**NGL3 Probable RNA exonuclease NGL3 in Saccharomyces cerevisiae**

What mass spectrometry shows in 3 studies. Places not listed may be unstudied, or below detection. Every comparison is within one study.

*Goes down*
glycerol-evolved clones vs parental strain, grown in the glycerol evolution medium [diploid wine yeast Saccharomyces cerevisiae cultures grown in the glycerol evolution medium (glycerol, phenylalanine, threonine)]: 2.1× (n=3)

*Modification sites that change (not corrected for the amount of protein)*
S24 phosphorylation (Q03210): nitrogen starvation vs exponential growth, wild type [Saccharomyces cerevisiae wild-type cells grown in synthetic dextrose complete medium]: 1.8× higher (n=6)
S62 phosphorylation (Q03210): starvation vs exponential growth [Saccharomyces cerevisiae BY4741 cells]: 2× higher (n=2)